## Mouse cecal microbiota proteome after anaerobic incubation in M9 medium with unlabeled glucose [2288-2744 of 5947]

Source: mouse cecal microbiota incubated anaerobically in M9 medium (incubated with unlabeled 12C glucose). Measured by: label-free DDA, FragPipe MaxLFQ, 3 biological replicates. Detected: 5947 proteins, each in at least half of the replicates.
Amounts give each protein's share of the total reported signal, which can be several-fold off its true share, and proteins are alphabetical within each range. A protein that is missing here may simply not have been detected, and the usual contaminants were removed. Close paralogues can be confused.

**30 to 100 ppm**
Id	Name
MGYG000321730_05032	L-fuculose phosphate aldolase
MGYG000321732_02435	30S ribosomal protein S6
MGYG000321743_03418	Protein translocase subunit SecA
MGYG000321752_02569	Elongation factor G
MGYG000321790_00885	30S ribosomal protein S9
MGYG000321791_03698	hypothetical protein
MGYG000321793_00385	Chemotaxis protein CheY
MGYG000321801_00161	30S ribosomal protein S3
MGYG000321824_00017	Elongation factor Tu
MGYG000321824_00166	50S ribosomal protein L1
MGYG000321824_00569	Phenylacetate-coenzyme A ligase
MGYG000321844_01829	50S ribosomal protein L7/L12
MGYG000321857_00051	NADP-specific glutamate dehydrogenase
MGYG000321866_03044	hypothetical protein
MGYG000321892_00449	hypothetical protein
MGYG000321902_00817	hypothetical protein
MGYG000321917_04890	Adenylosuccinate lyase
MGYG000321979_00492	50S ribosomal protein L13
MGYG000321981_02917	Acetyl-CoA acetyltransferase
MGYG000321992_00829	10 kDa chaperonin
MGYG000321992_01356	Protein-glutamate methylesterase/protein-glutamine glutaminase
MGYG000322024_01217	2-oxoglutarate carboxylase large subunit
MGYG000322027_00342	Phosphate acetyltransferase
MGYG000322053_02573	2-oxoglutarate oxidoreductase subunit KorA
MGYG000322107_03215	50S ribosomal protein L18
MGYG000322128_00132	Triosephosphate isomerase
MGYG000322145_00879	Argininosuccinate synthase
MGYG000322152_02847	60 kDa chaperonin
MGYG000322357_00719	50S ribosomal protein L21
MGYG000322386_02742	putative transcriptional regulatory protein
MGYG000322435_01639	hypothetical protein
MGYG000322450_00069	Threonine--tRNA ligase
MGYG000322552_01129	DNA-directed RNA polymerase subunit alpha
MGYG000322627_00781	Elongation factor G 2
MGYG000322627_00789	30S ribosomal protein S3
MGYG000322653_01110	hypothetical protein
MGYG000322653_03262	60 kDa chaperonin
MGYG000322749_00408	Formate acetyltransferase
MGYG000322760_02035	Glycine reductase complex component B subunits alpha and beta
MGYG000322867_00550	Glucose-1-phosphate adenylyltransferase
MGYG000322902_01948	2-isopropylmalate synthase
MGYG000322922_02849	30S ribosomal protein S4
MGYG000322928_00713	ATP synthase subunit alpha
MGYG000322931_02504	50S ribosomal protein L14
MGYG000322933_00598	Acetyl-CoA acetyltransferase
MGYG000322948_02984	Caffeyl-CoA reductase-Etf complex subunit CarE
MGYG000323027_00042	O-acetylserine sulfhydrylase
MGYG000323043_02948	50S ribosomal protein L14
MGYG000323137_00059	hypothetical protein
MGYG000323159_00826	Maltodextrin phosphorylase
MGYG000323236_01843	50S ribosomal protein L2
MGYG000323248_00903	hypothetical protein
MGYG000323274_01309	hypothetical protein
MGYG000323302_00470	2,3-bisphosphoglycerate-independent phosphoglycerate mutase
MGYG000323303_00913	Pyridoxal 5'-phosphate synthase subunit PdxS
MGYG000323307_02430	Phosphoenolpyruvate carboxykinase (ATP)
MGYG000323313_01493	Elongation factor G
MGYG000323420_00418	S-adenosylmethionine synthase
MGYG000323430_02025	hypothetical protein
MGYG000323435_01511	Lactose-binding protein
MGYG000323576_00704	hypothetical protein
MGYG000323754_00548	Serine hydroxymethyltransferase
MGYG000323782_01317	hypothetical protein
MGYG000323899_00957	50S ribosomal protein L2
MGYG000323924_01395	PTS system glucose-specific EIICBA component
MGYG000324022_02520	hypothetical protein
MGYG000324099_03328	hypothetical protein
MGYG000324127_01533	(R)-2-hydroxyisocaproyl-CoA dehydratase beta subunit
MGYG000324184_01015	Single-stranded DNA-binding protein
MGYG000324184_02808	Apulose-4-phosphate transketolase subunit A
MGYG000324288_02095	Acyl-CoA dehydrogenase, short-chain specific
MGYG000324317_02317	DNA-binding protein HU
MGYG000324376_01934	Elongation factor G
MGYG000324474_01875	2-isopropylmalate synthase
MGYG000324591_01310	Mannitol-1-phosphate 5-dehydrogenase
MGYG000324624_03571	Fructosamine deglycase FrlB
MGYG000324653_00829	hypothetical protein
MGYG000324667_00245	50S ribosomal protein L29
MGYG000324674_00569	30S ribosomal protein S18
MGYG000324752_02087	30S ribosomal protein S4
MGYG000324816_01889	Outer membrane protein 40
MGYG000324875_00763	putative FAD-linked oxidoreductase
MGYG000324920_01847	Glucose-6-phosphate isomerase
MGYG000324975_03266	60 kDa chaperonin
MGYG000325004_00737	4-hydroxy-tetrahydrodipicolinate synthase
MGYG000325021_00778	Elongation factor Tu
MGYG000325044_00503	UDP-glucose 4-epimerase
MGYG000325108_01239	Putative dipeptidase
MGYG000325108_01883	hypothetical protein
MGYG000325108_02057	Phenylalanine--tRNA ligase beta subunit
MGYG000325182_00427	hypothetical protein
MGYG000325274_01188	Autoinducer 2-binding protein LsrB
MGYG000325278_01138	Argininosuccinate synthase
MGYG000325306_00127	Pyruvate kinase
MGYG000325310_01051	NADP-dependent malic enzyme
MGYG000325310_01284	Propionyl-CoA:succinate CoA transferase
MGYG000325346_01645	FMN reductase
MGYG000325374_02314	hypothetical protein
MGYG000325405_00199	Asparagine--tRNA ligase
MGYG000325434_03496	ATP-dependent 6-phosphofructokinase 2
MGYG000325436_02675	Chaperone protein DnaK
MGYG000325442_00840	putative transcriptional regulatory protein
MGYG000325465_00085	Signal recognition particle protein
MGYG000325465_00512	30S ribosomal protein S10
MGYG000325467_01704	Fumarate reductase iron-sulfur subunit
MGYG000325469_01013	50S ribosomal protein L19
MGYG000325488_01696	50S ribosomal protein L15
MGYG000325495_01846	hypothetical protein
MGYG000325495_02259	Butyrate kinase 2
MGYG000325507_01689	Anthranilate synthase component 1
MGYG000325518_00886	NAD-specific glutamate dehydrogenase
MGYG000325537_00408	Tryptophan--tRNA ligase
MGYG000325541_00937	Pyruvate:ferredoxin oxidoreductase
MGYG000325563_01297	Transcription termination factor Rho
MGYG000325619_01430	Hydroxypyruvate reductase
MGYG000325622_00152	Thioredoxin reductase
MGYG000325645_02504	30S ribosomal protein S9
MGYG000325648_03437	Chemotaxis protein CheV
MGYG000325648_03541	Membrane-bound lytic murein transglycosylase F
MGYG000325687_00830	Aldehyde-alcohol dehydrogenase
MGYG000325711_00332	Methionine--tRNA ligase
MGYG000325711_01783	TelA-like protein
MGYG000325711_03811	Single-stranded DNA-binding protein
MGYG000325758_00284	Triosephosphate isomerase
MGYG000325770_00988	Outer membrane protein 40
MGYG000325820_00531	30S ribosomal protein S13
MGYG000326038_03022	Lipoprotein LipO
MGYG000326055_03797	Anaerobic nitric oxide reductase flavorubredoxin
MGYG000326062_03309	hypothetical protein
MGYG000326101_02393	Elongation factor Tu
MGYG000326132_01630	Oligopeptide transport ATP-binding protein OppD
MGYG000326238_00694	hypothetical protein
MGYG000326238_00985	Aminomethyltransferase
MGYG000326285_01649	Vitamin B12 transporter BtuB
MGYG000326292_00212	Phosphoglucomutase
MGYG000326362_02548	Uridine kinase
MGYG000326449_03931	Glycerol kinase
MGYG000326574_02837	Thioredoxin
MGYG000326574_03029	Orotate phosphoribosyltransferase
MGYG000326623_01212	3-hydroxybutyryl-CoA dehydrogenase
MGYG000326834_00133	Protein translocase subunit SecD
MGYG000326834_01031	Polyribonucleotide nucleotidyltransferase
MGYG000326990_01152	Enolase
MGYG000327170_00859	Inner membrane protein YhaH
MGYG000327232_01224	Polyphosphate kinase
MGYG000327259_00463	Glutamate mutase sigma subunit
MGYG000327362_00418	Glyceraldehyde-3-phosphate dehydrogenase
MGYG000327486_02172	hypothetical protein
MGYG000327487_02359	50S ribosomal protein L7/L12
MGYG000327535_02562	Polyisoprenyl-teichoic acid--peptidoglycan teichoic acid transferase TagU
MGYG000327634_02340	Translation initiation factor IF-3
MGYG000327786_01502	Ribosome hibernation promoting factor
MGYG000327868_01151	Malonyl CoA-acyl carrier protein transacylase
MGYG000327869_02606	Glycogen phosphorylase
MGYG000327973_00297	30S ribosomal protein S3
MGYG000328074_00189	DNA-directed RNA polymerase subunit alpha
MGYG000328108_00090	Cell shape-determining protein MreB
MGYG000328278_01343	2,3-bisphosphoglycerate-independent phosphoglycerate mutase
MGYG000328287_00520	hypothetical protein
MGYG000328288_00850	hypothetical protein
MGYG000328388_03028	Phosphoenolpyruvate carboxykinase (ATP)
MGYG000328421_01173	Phosphoglucosamine mutase
MGYG000328475_00094	Vitamin B12 transporter BtuB
MGYG000328598_01765	Phosphoenolpyruvate carboxykinase (ATP)
MGYG000328817_01328	50S ribosomal protein L7/L12
MGYG000328989_02044	3-hydroxybutyryl-CoA dehydrogenase
MGYG000329041_01949	50S ribosomal protein L24
MGYG000329106_01213	Purine nucleoside phosphorylase 1
MGYG000329240_00172	50S ribosomal protein L15
MGYG000329615_00398	3D-(3,5/4)-trihydroxycyclohexane-1,2-dione hydrolase
MGYG000329930_01530	hypothetical protein
MGYG000329948_00018	Iron-sulfur cluster assembly scaffold protein IscU
MGYG000330131_01257	NADPH-Fe(3+) oxidoreductase subunit alpha
MGYG000330240_02269	30S ribosomal protein S7
MGYG000330352_00861	hypothetical protein
MGYG000330535_00763	hypothetical protein
MGYG000330610_01053	30S ribosomal protein S11
MGYG000330635_00766	Aldehyde-alcohol dehydrogenase
MGYG000330671_00469	Short-chain-enoyl-CoA hydratase
MGYG000330704_01924	Phosphoglucomutase
MGYG000330875_00174	Galactokinase
MGYG000330875_00211	Beta-N-acetylglucosaminidase/beta-glucosidase
MGYG000330875_00237	Stress response protein SCP2
MGYG000330875_02631	Thiol-disulfide oxidoreductase ResA
MGYG000330902_01099	Elongation factor Tu
MGYG000331160_02221	hypothetical protein
MGYG000331201_00475	Protein YhgF
MGYG000331201_01011	hypothetical protein
MGYG000331201_01174	Coenzyme A disulfide reductase
MGYG000331201_01844	Adenylosuccinate synthetase
MGYG000331224_01577	hypothetical protein
MGYG000331258_01794	Pyruvate formate-lyase 1-activating enzyme
MGYG000331301_01094	Glycogen synthase
MGYG000331437_02732	ATP-dependent 6-phosphofructokinase 2
MGYG000331646_01634	Caffeyl-CoA reductase-Etf complex subunit CarE
MGYG000331729_00757	Acyl-CoA dehydrogenase, short-chain specific
MGYG000331866_00012	Alkyl hydroperoxide reductase subunit F
MGYG000331866_00414	Aspartate carbamoyltransferase
MGYG000331866_00813	1-(5-phosphoribosyl)-5-[(5-phosphoribosylamino)methylideneamino] imidazole-4-carboxamide isomerase
MGYG000332199_02644	Diacetylchitobiose binding protein NgcE
MGYG000332227_00176	Tryptophan synthase beta chain
MGYG000332227_00441	GTP 3',8-cyclase
MGYG000332227_01705	Bifunctional protein GlmU
MGYG000332227_02209	DNA-directed RNA polymerase subunit beta
MGYG000332631_00395	hypothetical protein
MGYG000333179_00936	30S ribosomal protein S6
MGYG000333300_02368	hypothetical protein
MGYG000334218_01871	hypothetical protein
MGYG000334310_03039	Thiol-disulfide oxidoreductase ResA
MGYG000334334_01852	50S ribosomal protein L2
MGYG000334390_01152	Chaperone SurA
MGYG000334688_01042	50S ribosomal protein L19
MGYG000335154_01105	Oligosaccharides import ATP-binding protein MsmX
MGYG000335430_01729	Linearmycin resistance ATP-binding protein LnrL
MGYG000336861_01536	Outer membrane protein A
MGYG000336996_00852	1,4-alpha-glucan branching enzyme GlgB
MGYG000336996_01290	hypothetical protein
MGYG000337148_01645	30S ribosomal protein S3
MGYG000337164_01415	Polyribonucleotide nucleotidyltransferase
MGYG000337164_02445	50S ribosomal protein L27
MGYG000337415_02881	Formate-dependent phosphoribosylglycinamide formyltransferase
MGYG000337415_03082	Diaminopimelate epimerase
MGYG000337698_02144	hypothetical protein
MGYG000337786_00850	60 kDa chaperonin
MGYG000338168_02206	30S ribosomal protein S8
MGYG000338225_00119	hypothetical protein
MGYG000338564_00696	50S ribosomal protein L28
MGYG000338621_01521	DNA-directed RNA polymerase subunit alpha
MGYG000338765_01792	hypothetical protein
MGYG000339213_01574	hypothetical protein
MGYG000339528_02251	Cytosol non-specific dipeptidase
MGYG000339529_00351	30S ribosomal protein S2
MGYG000339895_01334	Urease subunit alpha
MGYG000340537_00410	hypothetical protein
MGYG000340547_01770	Flavoredoxin
MGYG000340547_02428	hypothetical protein
MGYG000340953_01635	Aspartokinase 3
MGYG000341206_00838	30S ribosomal protein S1
MGYG000341338_01303	Pyruvate, phosphate dikinase
MGYG000341683_01730	Acyl-CoA dehydrogenase, short-chain specific
MGYG000341683_02801	Chaperone protein DnaK
MGYG000342024_00035	Galactose/methyl galactoside import ATP-binding protein MglA
MGYG000342278_00670	Peptide chain release factor 2
MGYG000342858_00041	Glucose-6-phosphate isomerase
MGYG000343019_02848	50S ribosomal protein L6
MGYG000343078_01006	hypothetical protein
MGYG000343236_01476	Reverse rubrerythrin-1
MGYG000343236_01671	Glyceraldehyde-3-phosphate dehydrogenase
MGYG000343266_00543	DNA-binding protein HU
MGYG000343296_00965	Superoxide dismutase
MGYG000343300_00373	hypothetical protein
MGYG000343331_01404	50S ribosomal protein L34
MGYG000343557_00364	Aldehyde-alcohol dehydrogenase
MGYG000344274_00792	hypothetical protein
MGYG000345392_00030	Phosphoglucomutase
MGYG000345718_02137	Bifunctional homocysteine S-methyltransferase/5,10-methylenetetrahydrofolate reductase
MGYG000345720_00272	Urease subunit beta
MGYG000345803_00079	Elongation factor G
MGYG000345803_00623	Tricorn protease
MGYG000345803_00991	Ribosome-recycling factor
MGYG000346033_01568	ATP-dependent 6-phosphofructokinase
MGYG000346033_01622	Argininosuccinate synthase
MGYG000346396_01291	Riboflavin biosynthesis protein RibBA
MGYG000346396_01610	hypothetical protein
MGYG000346396_02197	ATP synthase gamma chain
MGYG000346451_01687	Short-chain-enoyl-CoA hydratase
MGYG000346867_00175	DNA-directed RNA polymerase subunit beta'
MGYG000346909_02175	S-adenosylmethionine synthase
MGYG000347209_00587	Elongation factor Tu
MGYG000348265_02130	Crotonobetainyl-CoA reductase
MGYG000349339_00188	10 kDa chaperonin
MGYG000349595_00016	Peptide chain release factor RF2
MGYG000349595_00106	Efflux pump periplasmic linker BepF
MGYG000349595_00888	Argininosuccinate lyase
MGYG000349595_01079	hypothetical protein
MGYG000349595_01300	Dipeptidyl aminopeptidase 4
MGYG000349712_00736	hypothetical protein
MGYG000349743_01461	Apulose-4-phosphate transketolase subunit A
MGYG000349830_00368	Elongation factor Ts
MGYG000349864_00965	30S ribosomal protein S2
MGYG000350259_02035	hypothetical protein
MGYG000350310_00226	Long-chain-fatty-acid--CoA ligase FadD15
MGYG000350310_01360	hypothetical protein
MGYG000350310_02584	hypothetical protein
MGYG000350940_01701	50S ribosomal protein L18
MGYG000351236_00023	Acetyl-coenzyme A carboxylase carboxyl transferase subunit beta, chloroplastic
MGYG000351404_00158	Apulose-4-phosphate transketolase subunit B
MGYG000351450_01339	Ribonuclease Y
MGYG000351476_02551	Putative bifunctional phosphatase/peptidyl-prolyl cis-trans isomerase
MGYG000352022_01032	30S ribosomal protein S2
MGYG000352160_00559	Caffeyl-CoA reductase-Etf complex subunit CarD
MGYG000352374_03013	Purine nucleoside phosphorylase DeoD-type
MGYG000352476_00992	50S ribosomal protein L13
MGYG000352617_01257	Transketolase
MGYG000352702_01642	Phosphoglycerate kinase
MGYG000353331_00436	hypothetical protein
MGYG000353965_01888	10 kDa chaperonin
MGYG000354769_01826	Glyceraldehyde-3-phosphate dehydrogenase
MGYG000354973_03438	hypothetical protein
MGYG000355625_01202	Tol-Pal system protein TolR
MGYG000356079_02469	30S ribosomal protein S1
MGYG000356238_00799	Tol-Pal system protein TolQ
MGYG000356340_01740	Fumarate hydratase class I, anaerobic
MGYG000356605_00169	Phosphoglycerate kinase
MGYG000356846_00663	hypothetical protein
MGYG000357190_01563	Serine hydroxymethyltransferase
MGYG000357292_00962	Cysteine synthase
MGYG000357925_02943	50S ribosomal protein L30
MGYG000358166_00014	hypothetical protein
MGYG000358598_01403	TonB-dependent receptor P3
MGYG000358934_02933	Thioredoxin reductase
MGYG000359181_01994	M18 family aminopeptidase 1
MGYG000359258_00538	(R)-2-hydroxyisocaproyl-CoA dehydratase alpha subunit
MGYG000359309_00034	Threonine--tRNA ligase
MGYG000359327_00077	D-tagatose-1,6-bisphosphate aldolase subunit GatY
MGYG000360334_01863	Elongation factor G
MGYG000361036_01527	hypothetical protein
MGYG000362502_03297	50S ribosomal protein L15
MGYG000362509_02791	hypothetical protein
MGYG000362578_01197	hypothetical protein
MGYG000362783_01617	Oligopeptide transport ATP-binding protein OppD
MGYG000362887_00381	ATP synthase subunit delta
MGYG000363552_01242	Linearmycin resistance permease protein LnrM
MGYG000363890_01543	50S ribosomal protein L7/L12
MGYG000364493_03266	Phosphoglycerate kinase
MGYG000364521_01977	hypothetical protein
MGYG000364521_02224	Glutamate/gamma-aminobutyrate antiporter
MGYG000364521_03122	2-methoxy-6-polyprenyl-1,4-benzoquinol methylase, mitochondrial
MGYG000364893_00196	hypothetical protein
MGYG000365571_01900	hypothetical protein
MGYG000365628_01435	Formate--tetrahydrofolate ligase
MGYG000366400_00070	Carbon monoxide dehydrogenase 1
MGYG000367011_02676	GTP-binding protein EngB
MGYG000367548_00985	5-formyltetrahydrofolate cyclo-ligase
MGYG000367628_00867	hypothetical protein
MGYG000367688_01127	50S ribosomal protein L5
MGYG000367911_02379	Aspartate aminotransferase
MGYG000368006_01700	Cytidylate kinase
MGYG000368364_02360	3-isopropylmalate dehydrogenase
MGYG000368541_01247	Caffeyl-CoA reductase-Etf complex subunit CarD
MGYG000368887_01681	50S ribosomal protein L24
MGYG000369150_01903	D-alanine--D-alanyl carrier protein ligase
MGYG000369150_03422	hypothetical protein
MGYG000369150_03431	Signal recognition particle protein
MGYG000369474_00863	Methylmalonyl-CoA mutase large subunit
MGYG000369698_00729	Ion-translocating oxidoreductase complex subunit B
MGYG000369754_01542	O-acetyl-L-homoserine sulfhydrylase
MGYG000370397_03179	hypothetical protein
MGYG000371523_01458	Pyruvate:ferredoxin oxidoreductase
MGYG000371766_01335	3-oxoacyl-[acyl-carrier-protein] reductase FabG
MGYG000371874_01215	Elongation factor Tu
MGYG000372663_00711	3-isopropylmalate dehydrogenase
MGYG000372663_01709	Glutamine-dependent NAD(+) synthetase
MGYG000373176_00424	hypothetical protein
MGYG000373184_01675	50S ribosomal protein L11
MGYG000373430_00939	NAD-specific glutamate dehydrogenase
MGYG000373585_01271	hypothetical protein
MGYG000373846_00698	6,7-dimethyl-8-ribityllumazine synthase
MGYG000374319_00392	hypothetical protein
MGYG000374678_01860	hypothetical protein
MGYG000374746_00007	tRNA N6-adenosine threonylcarbamoyltransferase, mitochondrial
MGYG000374746_02458	Sirohydrochlorin cobaltochelatase
MGYG000374903_00501	DNA gyrase subunit B
MGYG000374903_00975	Fructose-1,6-bisphosphatase class 3
MGYG000375195_02035	hypothetical protein
MGYG000376035_01713	Caffeyl-CoA reductase-Etf complex subunit CarE
MGYG000376175_00477	Nucleoside diphosphate kinase
MGYG000377880_01466	30S ribosomal protein S2
MGYG000378827_00237	Leucine--tRNA ligase
MGYG000378922_00991	Methyl-accepting chemotaxis protein IV
MGYG000380030_01153	Fructose-bisphosphate aldolase
MGYG000380113_01698	50S ribosomal protein L4
MGYG000380121_01729	O-acetylserine sulfhydrylase
MGYG000380443_01148	Transcription antitermination protein NusB
MGYG000380627_02121	Glycogen synthase
MGYG000380719_00548	putative glucosamine-6-phosphate deaminase 2
MGYG000381312_01701	hypothetical protein
MGYG000381378_01757	ATP synthase subunit beta
MGYG000381414_01158	hypothetical protein
MGYG000382108_01445	Acetyl-CoA acetyltransferase
MGYG000382294_02279	hypothetical protein
MGYG000382993_01886	Glucose-6-phosphate isomerase
MGYG000384413_01877	Glutamine synthetase
MGYG000385664_01047	hypothetical protein
MGYG000385720_00742	30S ribosomal protein S5
MGYG000385947_00324	Bifunctional protein GlmU
MGYG000385947_01368	hypothetical protein
MGYG000385947_01477	Histidinol-phosphate aminotransferase
MGYG000386395_00980	hypothetical protein
MGYG000388163_01386	O-acetyl-L-homoserine sulfhydrylase
MGYG000388322_00928	Pyruvate:ferredoxin oxidoreductase
MGYG000388400_00731	putative oxidoreductase UxuB
MGYG000388410_01748	50S ribosomal protein L10
MGYG000389068_00780	Pyrroline-5-carboxylate reductase
MGYG000390147_00159	Malate dehydrogenase
MGYG000390559_02058	50S ribosomal protein L4
MGYG000390955_00752	hypothetical protein
MGYG000391736_00818	2-dehydro-3-deoxygluconokinase
MGYG000391833_01699	50S ribosomal protein L22
MGYG000393131_00981	hypothetical protein
MGYG000393547_03010	Glycogen biosynthesis protein GlgD
MGYG000394035_00517	Bifunctional purine biosynthesis protein PurH
MGYG000394817_01901	2,3-bisphosphoglycerate-independent phosphoglycerate mutase
MGYG000394909_01371	Peptidoglycan-associated lipoprotein
MGYG000395213_00846	Pyruvate, phosphate dikinase
MGYG000396391_01623	Phosphoenolpyruvate carboxykinase (ATP)
MGYG000396401_01307	hypothetical protein
MGYG000396867_02380	2,3-dimethylmalate dehydratase small subunit
MGYG000399226_00807	hypothetical protein
MGYG000399614_01741	putative ABC transporter ATP-binding protein YbiT
MGYG000400074_02011	ATP-dependent RNA helicase DbpA
MGYG000401284_00969	Phosphoglucomutase
MGYG000401964_01010	Pyruvate:ferredoxin oxidoreductase
MGYG000404268_01354	hypothetical protein
MGYG000404464_01848	Malate dehydrogenase
MGYG000405256_03034	Acetyl-CoA acetyltransferase
MGYG000406111_02726	50S ribosomal protein L2
MGYG000406117_01965	Dihydroxy-acid dehydratase
MGYG000406666_00958	Phosphate acetyltransferase
MGYG000407349_01302	hypothetical protein
MGYG000407455_00759	hypothetical protein
MGYG000408278_00751	High-affinity branched-chain amino acid transport ATP-binding protein LivF
MGYG000409073_00383	GMP synthase [glutamine-hydrolyzing]
MGYG000410417_00857	DNA-directed RNA polymerase subunit beta
MGYG000410611_01518	dTDP-fucopyranose mutase
MGYG000410631_00818	30S ribosomal protein S4
MGYG000411104_00472	Beta-galactosidase
MGYG000411679_01961	hypothetical protein
MGYG000411863_02071	hypothetical protein
MGYG000411896_00145	Transcription elongation factor GreA
MGYG000412127_00142	Glyceraldehyde-3-phosphate dehydrogenase A
MGYG000413721_00234	hypothetical protein
MGYG000413994_00747	Phosphoenolpyruvate-protein phosphotransferase
MGYG000414321_02506	Chemotaxis protein CheY
MGYG000414664_01656	Propionyl-CoA carboxylase beta chain
MGYG000415745_03137	hypothetical protein
MGYG000415900_02442	Transcription termination factor Rho
MGYG000415935_00276	hypothetical protein
MGYG000416104_01101	Ketol-acid reductoisomerase (NAD(+))
MGYG000416929_01549	Glucose-6-phosphate isomerase
MGYG000417736_00923	Phosphoenolpyruvate carboxykinase
MGYG000417786_03122	50S ribosomal protein L10
MGYG000422859_01372	50S ribosomal protein L1
MGYG000424946_00395	30S ribosomal protein S3
MGYG000427327_01470	putative transcriptional regulatory protein YeeN
MGYG000428019_01449	Glucose-6-phosphate isomerase
MGYG000428721_00564	L-aspartate oxidase
MGYG000429298_00804	putative M18 family aminopeptidase 2
MGYG000430084_01263	Threonine synthase
MGYG000430248_01750	Serine-pyruvate aminotransferase
MGYG000430282_01501	Outer membrane protein 40
MGYG000431277_00518	Cyclic dehypoxanthine futalosine synthase
MGYG000431434_02068	Transcription termination factor Rho
MGYG000431434_02746	hypothetical protein
MGYG000431624_01636	ATP synthase subunit beta
MGYG000432117_01422	NAD-specific glutamate dehydrogenase
MGYG000434364_01981	hypothetical protein